## Saccharomyces cerevisiae MED7 Mediator of RNA polymerase II transcription subunit 7

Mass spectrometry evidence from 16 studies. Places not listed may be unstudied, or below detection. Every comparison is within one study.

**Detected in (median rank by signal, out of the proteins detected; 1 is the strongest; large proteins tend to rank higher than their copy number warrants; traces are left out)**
cultured cells	rank 2600 of 3900 (14 studies, middle half 1900 to 2800)

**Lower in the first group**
Zeocin vs untreated, in wild-type cells — chromatin fraction of alpha-factor G1-arrested Saccharomyces cerevisiae cells — 1.3x (n=3)
atg13 pho81 double deletion vs wild type, both under nitrogen starvation — Saccharomyces cerevisiae W303-derived yeast cells — quantified only in WT N-starved (n=3)

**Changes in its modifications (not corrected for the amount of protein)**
S214 and/or S216 phosphorylation (Q08278): nitrogen starvation vs exponential growth, wild type — Saccharomyces cerevisiae wild-type cells grown in synthetic dextrose complete medium — 1.8x higher (n=6)